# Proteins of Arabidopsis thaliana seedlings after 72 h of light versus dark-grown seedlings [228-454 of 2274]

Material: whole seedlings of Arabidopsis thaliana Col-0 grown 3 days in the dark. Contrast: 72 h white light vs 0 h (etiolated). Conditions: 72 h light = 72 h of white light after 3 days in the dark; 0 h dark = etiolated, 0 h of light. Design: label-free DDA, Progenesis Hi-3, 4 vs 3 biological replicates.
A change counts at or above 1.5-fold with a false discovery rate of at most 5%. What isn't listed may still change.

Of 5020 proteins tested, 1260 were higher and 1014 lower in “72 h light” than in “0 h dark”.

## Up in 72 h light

| symbol | protein | fold | replicates agreeing | q |
| --- | --- | --- | --- | --- |
| At5g02940 | Putative ion channel POLLUX-like 1 | 14-fold | 4/4 | 9e-05 |
| petB | Cytochrome b6 | 14-fold | 4/4 | 5e-07 |
| SVR3 | Putative elongation factor TypA-like SVR3, chloroplastic | 14-fold | 4/4 | 8e-07 |
| At3g53470 | 2,3-bisphosphoglycerate-independent phosphoglycerate mutase | 14-fold | 4/4 | 0.0007 |
| GAPA1 | Glyceraldehyde-3-phosphate dehydrogenase GAPA1, chloroplastic | 14-fold | 4/4 | 5e-08 |
| At4g01037 | Protein WHAT'S THIS FACTOR 1 homolog, chloroplastic | 14-fold | 4/4 | 0.005 |
| PSBS | Photosystem II 22 kDa protein, chloroplastic | 14-fold | 4/4 | 1e-07 |
| KAT5 | 3-ketoacyl-CoA thiolase 5, peroxisomal | 14-fold | 4/4 | 5e-06 |
| At1g65230 | Transmembrane protein, putative (DUF2358) | 14-fold | 4/4 | 0.0001 |
| BCA2 | Beta carbonic anhydrase 2, chloroplastic | 14-fold | 4/4 | 1e-07 |
| At1g18060 | Uncharacterized protein | 14-fold | 4/4 | 0.004 |
| At1g28400 | F3M18.16 | 13-fold | 4/4 | 0.02 |
| FBA2 | Fructose-bisphosphate aldolase 2, chloroplastic | 13-fold | 4/4 | 1e-07 |
| At2g35800 | EF-hand domain-containing protein | 13-fold | 4/4 | 0.0005 |
| ndhI | NAD(P)H-quinone oxidoreductase subunit I, chloroplastic | 13-fold | 4/4 | 3e-06 |
| HCF136 | Photosystem II stability/assembly factor HCF136, chloroplastic | 13-fold | 4/4 | 4e-07 |
| BAM2 | Beta-amylase 2, chloroplastic | 12-fold | 4/4 | 5e-05 |
| At3g55800 | Sedoheptulose-1,7-bisphosphatase, chloroplastic | 12-fold | 4/4 | 2e-07 |
| FLS1 | Flavonol synthase/flavanone 3-hydroxylase | 12-fold | 4/4 | 4e-07 |
| LUT2 | Lycopene epsilon cyclase, chloroplastic | 12-fold | 4/4 | 0.0003 |
| At4g24130 | (thale cress) hypothetical protein | 12-fold | 4/4 | 0.0006 |
| LOX2 | Lipoxygenase 2, chloroplastic | 12-fold | 4/4 | 5e-06 |
| NUDT15 | Nudix hydrolase 15, mitochondrial | 12-fold | 4/4 | 0.006 |
| EMB2247 | Valine--tRNA ligase, chloroplastic/mitochondrial 2 | 12-fold | 4/4 | 2e-06 |
| CFBP1 | Fructose-1,6-bisphosphatase 1, chloroplastic | 12-fold | 4/4 | 4e-08 |
| PGK1 | Phosphoglycerate kinase 1, chloroplastic | 12-fold | 4/4 | 1e-07 |
| ADS3 | Palmitoyl-monogalactosyldiacylglycerol delta-7 desaturase, chloroplastic | 12-fold | 4/4 | 0.05 |
| ndhK | NAD(P)H-quinone oxidoreductase subunit K, chloroplastic | 12-fold | 4/4 | 9e-05 |
| GAPB | Glyceraldehyde-3-phosphate dehydrogenase GAPB, chloroplastic | 12-fold | 4/4 | 5e-08 |
| At1g04350 | 1-aminocyclopropane-1-carboxylate oxidase homolog 6 | 12-fold | 4/4 | 0.002 |
| CPEFG | Elongation factor G, chloroplastic | 12-fold | 4/4 | 1e-07 |
| ABCF5/ABCF2 | ABC transporter F family member 5 | 12-fold | 4/4 | 0.0004 |
| DVR | Divinyl chlorophyllide a 8-vinyl-reductase, chloroplastic | 12-fold | 4/4 | 3e-05 |
| At3g04650 | AT3g04650/F7O18_13 | 12-fold | 4/4 | 2e-05 |
| GDPDL1 | Glycerophosphodiester phosphodiesterase GDPDL1 | 11-fold | 4/4 | 7e-05 |
| At3g59040 | Pentatricopeptide repeat-containing protein At3g59040 | 11-fold | 4/4 | 0.0001 |
| FHY1 | Flavin mononucleotide hydrolase 1, chloroplatic | 11-fold | 4/4 | 0.0002 |
| GLO1 | Glycolate oxidase 1 | 11-fold | 4/4 | 5e-08 |
| CURT1A | Protein CURVATURE THYLAKOID 1A, chloroplastic | 11-fold | 4/4 | 2e-07 |
| CYP97B3 | Cytochrome P450 97B3, chloroplastic | 11-fold | 4/4 | 0.003 |
| FTSH2 | ATP-dependent zinc metalloprotease FTSH 2, chloroplastic | 11-fold | 4/4 | 5e-08 |
| At3g47070 | Uncharacterized protein At3g47070 | 10-fold | 4/4 | 9e-08 |
| At5g03370 | acylphosphatase | 10-fold | 4/4 | 5e-06 |
| atpE | ATP synthase epsilon chain, chloroplastic | 10-fold | 4/4 | 4e-07 |
| RPL15 | Large ribosomal subunit protein uL15c | 10-fold | 4/4 | 4e-06 |
| UGT78D2 | Flavonol 3-O-glucosyltransferase | 10-fold | 4/4 | 0.002 |
| AT5G36700.1 |  | 10-fold | 4/4 | 2e-07 |
| At2g23390 | Uncharacterized protein | 10-fold | 4/4 | 0.0003 |
| At1g66130 | NAD(P)-binding Rossmann-fold superfamily protein | 10-fold | 4/4 | 0.0001 |
| MRS2-11 | Magnesium transporter MRS2-11, chloroplastic | 10-fold | 4/4 | 0.0002 |
| SRK2I | Serine/threonine-protein kinase SRK2I | 10-fold | 4/4 | 0.003 |
| ATPD | ATP synthase subunit delta, chloroplastic | 10-fold | 4/4 | 6e-07 |
| HCF164 | Thioredoxin-like protein HCF164, chloroplastic | 10-fold | 4/4 | 6e-06 |
| MLP328 | MLP-like protein 328 | 10-fold | 4/4 | 0.0001 |
| rpl2-A | Large ribosomal subunit protein uL2cz/uL2cy | 10-fold | 4/4 | 4e-06 |
| rps4 | Small ribosomal subunit protein uS4c | 10-fold | 4/4 | 9e-06 |
| rps19 | Small ribosomal subunit protein uS19c | 10-fold | 4/4 | 5e-06 |
| BAM3 | Beta-amylase 3, chloroplastic | 10-fold | 4/4 | 4e-06 |
| STR9 | Rhodanese-like domain-containing protein 9, chloroplastic | 9.9-fold | 4/4 | 1e-05 |
| RPS6 | Small ribosomal subunit protein bS6c | 9.8-fold | 4/4 | 8e-07 |
| At4g32260 | ATPase b'-subunit | 9.8-fold | 4/4 | 6e-07 |
| CYP37 | Peptidyl-prolyl cis-trans isomerase CYP37, chloroplastic | 9.6-fold | 4/4 | 7e-07 |
| DEGP5 | Protease Do-like 5, chloroplastic | 9.6-fold | 4/4 | 8e-06 |
| CDSP32 | Thioredoxin-like protein CDSP32, chloroplastic | 9.6-fold | 4/4 | 0.0004 |
| rpl22 | Large ribosomal subunit protein uL22c | 9.5-fold | 4/4 | 5e-06 |
| AT5G17170.1 |  | 9.5-fold | 4/4 | 0.0002 |
| PSBQ1 | Oxygen-evolving enhancer protein 3-1, chloroplastic | 9.5-fold | 4/4 | 4e-07 |
| GGAT2 | Glutamate--glyoxylate aminotransferase 2 | 9.5-fold | 4/4 | 4e-06 |
| GGAT1 | Glutamate--glyoxylate aminotransferase 1 | 9.5-fold | 4/4 | 3e-06 |
| At1g77930 | J domain-containing protein | 9.4-fold | 4/4 | 0.001 |
| LHCA4 | Chlorophyll a-b binding protein 4, chloroplastic | 9.4-fold | 4/4 | 0.003 |
| GLU1 | Ferredoxin-dependent glutamate synthase 1, chloroplastic/mitochondrial | 9.3-fold | 4/4 | 5e-06 |
| COR15A | Protein COLD-REGULATED 15A, chloroplastic | 9.3-fold | 4/4 | 0.003 |
| PTI12 | PTI1-like tyrosine-protein kinase 2 | 9.2-fold | 4/4 | 9e-05 |
| FACT | Fatty alcohol:caffeoyl-CoA acyltransferase | 9.2-fold | 4/4 | 3e-05 |
| At4g30330 | Small nuclear ribonucleoprotein E | 9.2-fold | 4/4 | 0.01 |
| DXS | 1-deoxy-D-xylulose-5-phosphate synthase, chloroplastic | 9.2-fold | 4/4 | 2e-05 |
| At3g09050 | 8-amino-7-oxononanoate synthase | 9.2-fold | 4/4 | 5e-06 |
| PTAC6 | PLASTID TRANSCRIPTIONALLY ACTIVE protein 6, chloroplastic | 9.1-fold | 4/4 | 0.02 |
| AK2/AK3 | Aspartokinase 2, chloroplastic | 9.1-fold | 4/4 | 0.0001 |
| At5g08650 | Translation factor GUF1 homolog, chloroplastic | 9.1-fold | 4/4 | 0.0008 |
| HEMA1/HEMA3 | Glutamyl-tRNA reductase 1, chloroplastic | 9-fold | 4/4 | 9e-06 |
| CCS1 | Cytochrome c biogenesis protein CCS1, chloroplastic | 9-fold | 4/4 | 0.0001 |
| HPR | Glycerate dehydrogenase HPR, peroxisomal | 8.9-fold | 4/4 | 1e-07 |
| At2g26340 | Expressed protein | 8.9-fold | 4/4 | 5e-06 |
| SPP | Stromal processing peptidase, chloroplastic | 8.9-fold | 4/4 | 1e-05 |
| GRIP | Protein GRIP | 8.9-fold | 4/4 | 2e-05 |
| At1g72640 | At1g72640 | 8.9-fold | 4/4 | 0.003 |
| CYP26-2 | Peptidyl-prolyl cis-trans isomerase CYP26-2, chloroplastic | 8.8-fold | 4/4 | 0.004 |
| At1g73110 | Ribulose bisphosphate carboxylase/oxygenase activase, chloroplastic | 8.8-fold | 4/4 | 1e-05 |
| At3g50270 | HXXXD-type acyl-transferase family protein | 8.7-fold | 4/4 | 8e-05 |
| RH5 | DEAD-box ATP-dependent RNA helicase 5 | 8.6-fold | 4/4 | 0.006 |
| PSAK | Photosystem I reaction center subunit psaK, chloroplastic | 8.6-fold | 4/4 | 4e-05 |
| APR2 | 5'-adenylylsulfate reductase 2, chloroplastic | 8.6-fold | 4/4 | 0.002 |
| PAP1 | Probable plastid-lipid-associated protein 1, chloroplastic | 8.5-fold | 4/4 | 7e-06 |
| INVE | Alkaline/neutral invertase E, chloroplastic | 8.5-fold | 4/4 | 6e-05 |
| AT4G08810.1 |  | 8.5-fold | 4/4 | 0.0002 |
| THF1 | Protein THYLAKOID FORMATION 1, chloroplastic | 8.4-fold | 4/4 | 4e-06 |
| rps8 | Small ribosomal subunit protein uS8c | 8.4-fold | 4/4 | 1e-06 |
| At1g22660 | Polynucleotide adenylyltransferase family protein | 8.4-fold | 4/4 | 9e-05 |
| ATHX | Thioredoxin X, chloroplastic | 8.3-fold | 4/4 | 0.004 |
| PER16 | Peroxidase 16 | 8.3-fold | 4/4 | 6e-06 |
| SECA1 | Protein translocase subunit SECA1, chloroplastic | 8.3-fold | 4/4 | 0.0001 |
| PNSL3 | Photosynthetic NDH subunit of lumenal location 3, chloroplastic | 8.3-fold | 4/4 | 6e-07 |
| ndhF | NAD(P)H-quinone oxidoreductase subunit 5, chloroplastic | 8.3-fold | 4/4 | 0.01 |
| At2g16940 | At2g16940 | 8.3-fold | 4/4 | 0.001 |
| LHCB4.3 | Chlorophyll a-b binding protein CP29.3, chloroplastic | 8.2-fold | 4/4 | 0.01 |
| At4g39970 | Haloacid dehalogenase-like hydrolase domain-containing protein At4g39970 | 8.2-fold | 4/4 | 2e-07 |
| PNSB2 | Photosynthetic NDH subunit of subcomplex B 2, chloroplastic | 8.2-fold | 4/4 | 1e-05 |
| LIR1 | Light-regulated protein 1, chloroplastic | 8.1-fold | 4/4 | 0.001 |
| RPE | Ribulose-5-phosphate-3-epimerase, chloroplastic | 8.1-fold | 4/4 | 1e-06 |
| F3H | Naringenin,2-oxoglutarate 3-dioxygenase | 8.1-fold | 4/4 | 0.001 |
| At2g47710 | Adenine nucleotide alpha hydrolases-like superfamily protein | 8-fold | 4/4 | 0.01 |
| OVA4 | Tryptophan--tRNA ligase, chloroplastic/mitochondrial | 8-fold | 4/4 | 1e-05 |

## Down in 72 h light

| symbol | protein | fold | replicates agreeing | q |
| --- | --- | --- | --- | --- |
| XTH22 | Xyloglucan endotransglucosylase/hydrolase protein 22 | 5.8-fold | 4/4 | 0.03 |
| AAO | L-ascorbate oxidase | 5.8-fold | 4/4 | 0.04 |
| FACE1 | CAAX prenyl protease 1 homolog | 5.7-fold | 4/4 | 0.02 |
| PME44 | Probable pectinesterase/pectinesterase inhibitor 44 | 5.7-fold | 4/4 | 6e-05 |
| ECP63 | Late embryogenesis abundant protein ECP63 | 5.7-fold | 4/4 | 1e-06 |
| SSL5 | Protein STRICTOSIDINE SYNTHASE-LIKE 5 | 5.7-fold | 4/4 | 0.002 |
| At3g26770 | Alcohol dehydrogenase-like protein | 5.6-fold | 4/4 | 0.001 |
| IOS1 | LRR receptor-like serine/threonine-protein kinase IOS1 | 5.6-fold | 4/4 | 0.01 |
| SYP52 | Syntaxin-52 | 5.6-fold | 4/4 | 0.005 |
| At2g26110 | Uncharacterized protein At2g26110 | 5.6-fold | 4/4 | 0.05 |
| At1g77330 | 1-aminocyclopropane-1-carboxylate oxidase 5 | 5.5-fold | 4/4 | 6e-07 |
| ATG18H | Autophagy-related protein 18h | 5.5-fold | 4/4 | 0.001 |
| GNL1 | ARF guanine-nucleotide exchange factor GNL1 | 5.5-fold | 4/4 | 0.001 |
| XBAT35 | Putative E3 ubiquitin-protein ligase XBAT35 | 5.4-fold | 4/4 | 4e-06 |
| CML24 | Calcium-binding protein CML24 | 5.4-fold | 4/4 | 3e-05 |
| SCPL9 | Serine carboxypeptidase-like 9 | 5.3-fold | 4/4 | 0.02 |
| At1g10580 | Pre-mRNA-processing factor 17 | 5.3-fold | 4/4 | 0.02 |
| CSLD3 | Cellulose synthase-like protein D3 | 5.2-fold | 4/4 | 0.0001 |
| AT5G45480.1 |  | 5.2-fold | 4/4 | 0.002 |
| At1g48210 | Protein kinase superfamily protein | 5.2-fold | 4/4 | 0.005 |
| At1g47980 | Desiccation-like protein | 5.1-fold | 4/4 | 0.001 |
| LEA29 | Late embryogenesis abundant protein 29 | 5.1-fold | 4/4 | 2e-05 |
| MLS | Malate synthase | 5.1-fold | 4/4 | 3e-06 |
| PIP1-5/PIP2-5 | Probable aquaporin PIP1-5 | 5.1-fold | 4/4 | 4e-06 |
| At4g27530 | (thale cress) hypothetical protein | 5.1-fold | 4/4 | 0.001 |
| At1g32710 | Putative cytochrome c oxidase subunit 6b-like | 5-fold | 4/4 | 0.001 |
| AUXI1 | Auxilin-related protein 1 | 5-fold | 4/4 | 6e-06 |
| At2g42560 | Seed maturation protein | 5-fold | 4/4 | 9e-06 |
| At4g30600 | AT4g30600/F17I23_60 | 5-fold | 4/4 | 0.002 |
| dVPE | Vacuolar-processing enzyme delta-isozyme | 4.9-fold | 4/4 | 0.0005 |
| At3g02480 | Stress-induced protein KIN2-like | 4.9-fold | 4/4 | 0.0002 |
| At1g14950 | (thale cress) hypothetical protein | 4.9-fold | 4/4 | 9e-06 |
| CRD | 12S seed storage protein CRD | 4.9-fold | 4/4 | 0.0004 |
| ZHD4 | Zinc-finger homeodomain protein 4 | 4.9-fold | 4/4 | 0.0007 |
| CML43 | Probable calcium-binding protein CML43 | 4.9-fold | 4/4 | 5e-06 |
| GC4/GC3 | Golgin candidate 4 | 4.8-fold | 4/4 | 0.02 |
| UMK2 | Probable UMP-CMP kinase 2 | 4.8-fold | 4/4 | 7e-05 |
| SCP2 | Sterol carrier protein 2 | 4.8-fold | 4/4 | 9e-06 |
| At5g40420 | Oleosin 21.2 kDa | 4.8-fold | 4/4 | 0.0005 |
| At5g19130 | GPI transamidase component family protein / Gaa1-like family protein | 4.8-fold | 4/4 | 0.02 |
| ILR1 | IAA-amino acid hydrolase ILR1 | 4.8-fold | 4/4 | 0.02 |
| NIC1 | Nicotinamidase 1 | 4.8-fold | 4/4 | 0.02 |
| IPUT1 | Inositol phosphorylceramide glucuronosyltransferase 1 | 4.8-fold | 4/4 | 0.0003 |
| GAMMA-ADR | AP-1 complex subunit gamma-1 | 4.8-fold | 4/4 | 0.002 |
| At4g11040 | Probable protein phosphatase 2C 54 | 4.7-fold | 4/4 | 0.0004 |
| At1g02700 | (thale cress) hypothetical protein | 4.7-fold | 4/4 | 1e-06 |
| OEP162 | Outer envelope pore protein 16-2, chloroplastic | 4.7-fold | 4/4 | 0.0001 |
| GRV2 | DnaJ homolog subfamily C GRV2 | 4.7-fold | 4/4 | 0.005 |
| At5g04060 | Probable methyltransferase PMT7 | 4.7-fold | 4/4 | 0.002 |
| ERD3 | Probable methyltransferase PMT21 | 4.6-fold | 4/4 | 0.05 |
| PATL5 | Patellin-5 | 4.6-fold | 4/4 | 2e-05 |
| PRR1 | Pinoresinol reductase 1 | 4.6-fold | 4/4 | 0.001 |
| SPS1 | Sucrose-phosphate synthase 1 | 4.5-fold | 4/4 | 0.009 |
| At2g21820 | At2g21820 | 4.5-fold | 4/4 | 3e-05 |
| AVT6A | Amino acid transporter AVT6A | 4.4-fold | 3/3 | 0.02 |
| XTH25 | Probable xyloglucan endotransglucosylase/hydrolase protein 25 | 4.4-fold | 4/4 | 0.003 |
| CCaP2 | Cytosolic calcium-binding protein 2 | 4.4-fold | 4/4 | 1e-05 |
| RABA2B | Ras-related protein RABA2b | 4.3-fold | 4/4 | 0.0009 |
| At4g31830 | (thale cress) hypothetical protein | 4.3-fold | 4/4 | 1e-05 |
| CDA1 | Cytidine deaminase 1 | 4.3-fold | 4/4 | 0.0008 |
| AT2G29540.1 |  | 4.3-fold | 4/4 | 0.002 |
| At4g18970 | GDSL esterase/lipase At4g18970 | 4.3-fold | 4/4 | 7e-06 |
| RHM3 | Trifunctional UDP-glucose 4,6-dehydratase/UDP-4-keto-6-deoxy-D-glucose 3,5-epimerase/UDP-4-keto-L-rhamnose-reductase RHM3 | 4.2-fold | 4/4 | 0.007 |
| OBAP1A | Oil body-associated protein 1A | 4.2-fold | 4/4 | 4e-05 |
| LEA7 | Late embryogenesis abundant protein 7 | 4.2-fold | 4/4 | 0.0002 |
| INVB | Probable alkaline/neutral invertase B | 4.2-fold | 4/4 | 0.001 |
| BXL2 | Probable beta-D-xylosidase 2 | 4.2-fold | 4/4 | 6e-06 |
| GRP3S | Glycine-rich protein 3 short isoform | 4.2-fold | 4/4 | 4e-05 |
| At1g79990 | Coatomer subunit beta'-1 | 4.2-fold | 4/4 | 0.005 |
| GH3.6 | Indole-3-acetic acid-amido synthetase GH3.6 | 4.1-fold | 4/4 | 0.02 |
| AT5G46950.1 |  | 4.1-fold | 4/4 | 0.0001 |
| UGE3 | Bifunctional UDP-glucose 4-epimerase and UDP-xylose 4-epimerase 3 | 4.1-fold | 4/4 | 0.003 |
| VHA-c''2/VHA-c''1 | V-type proton ATPase subunit c''2 | 4.1-fold | 4/4 | 0.002 |
| UBP8 | Ubiquitin carboxyl-terminal hydrolase 8 | 4.1-fold | 4/4 | 0.02 |
| CRB | 12S seed storage protein CRB | 4.1-fold | 4/4 | 0.002 |
| UXT3 | UDP-xylose transporter 3 | 4-fold | 4/4 | 2e-05 |
| PP16-2 | 16 kDa phloem protein 2 | 4-fold | 4/4 | 3e-05 |
| At2g26230 | Uricase | 4-fold | 4/4 | 0.01 |
| PILS5 | Protein PIN-LIKES 5 | 4-fold | 4/4 | 0.005 |
| At2g27500 | Glucan endo-1,3-beta-glucosidase 14 | 4-fold | 4/4 | 0.0001 |
| THE1 | Receptor-like protein kinase THESEUS 1 | 4-fold | 4/4 | 0.002 |
| At3g17520 | Late embryogenesis abundant protein (LEA) family protein | 4-fold | 4/4 | 0.0002 |
| At5g43390 | Plant/T31B5-30 protein | 4-fold | 4/4 | 0.009 |
| At1g07645 | DSI-1VOC | 4-fold | 4/4 | 2e-05 |
| GPX3 | Probable glutathione peroxidase 3, mitochondrial | 4-fold | 4/4 | 0.04 |
| NPF6.3 | Protein NRT1/ PTR FAMILY 6.3 | 4-fold | 4/4 | 0.0006 |
| SRK2F | Serine/threonine-protein kinase SRK2F | 4-fold | 4/4 | 0.02 |
| ACH2 | Acyl-CoA hydrolase 2 | 4-fold | 4/4 | 0.03 |
| At3g53040 | Late embryogenesis abundant protein At3g53040 | 3.9-fold | 4/4 | 0.0004 |
| At1g77840 | Probable eukaryotic translation initiation factor 5-2 | 3.9-fold | 4/4 | 0.03 |
| MRF2 | MA3 DOMAIN-CONTAINING TRANSLATION REGULATORY FACTOR 2 | 3.9-fold | 4/4 | 0.002 |
| GET3C | ATPase GET3C | 3.9-fold | 4/4 | 0.002 |
| At1g30570 | Probable receptor-like protein kinase At1g30570 | 3.8-fold | 4/4 | 0.003 |
| ABCG35 | ABC transporter G family member 35 | 3.8-fold | 4/4 | 2e-05 |
| At2g36410 | Expressed protein | 3.8-fold | 4/4 | 0.005 |
| SCPL40 | Serine carboxypeptidase-like 40 | 3.8-fold | 4/4 | 0.0005 |
| ENGASE1/ENGASE2 | Cytosolic endo-beta-N-acetylglucosaminidase 1 | 3.8-fold | 4/4 | 0.005 |
| PXG2 | Peroxygenase 2 | 3.8-fold | 4/4 | 0.001 |
| SMD3A | Small nuclear ribonucleoprotein SmD3a | 3.7-fold | 4/4 | 0.003 |
| AT5G41140.1 |  | 3.7-fold | 4/4 | 0.04 |
| SQS1 | Squalene synthase 1 | 3.7-fold | 4/4 | 0.009 |
| At3g15280 | (thale cress) hypothetical protein | 3.7-fold | 4/4 | 4e-06 |
| UGD4 | UDP-glucose 6-dehydrogenase 4 | 3.7-fold | 4/4 | 2e-06 |
| AT1G19900.1 |  | 3.7-fold | 4/4 | 0.009 |
| At4g10050 | Protein phosphatase methylesterase 1 | 3.7-fold | 4/4 | 0.02 |
| DRT100 | DNA damage-repair/toleration protein DRT100 | 3.7-fold | 4/4 | 0.0001 |
| XTH8 | Probable xyloglucan endotransglucosylase/hydrolase protein 8 | 3.7-fold | 4/4 | 2e-05 |
| AT4G17140.1 |  | 3.7-fold | 4/4 | 0.007 |
| SNL2 | Paired amphipathic helix protein Sin3-like 2 | 3.6-fold | 4/4 | 0.03 |
| At1g61100 | Disease resistance protein (TIR class) | 3.6-fold | 4/4 | 4e-05 |
| PA200 | Proteasome activator subunit 4 | 3.6-fold | 4/4 | 0.0004 |
| ANN3 | Annexin D3 | 3.6-fold | 4/4 | 0.0003 |
| At1g79270 | YTH domain-containing family protein | 3.6-fold | 4/4 | 0.003 |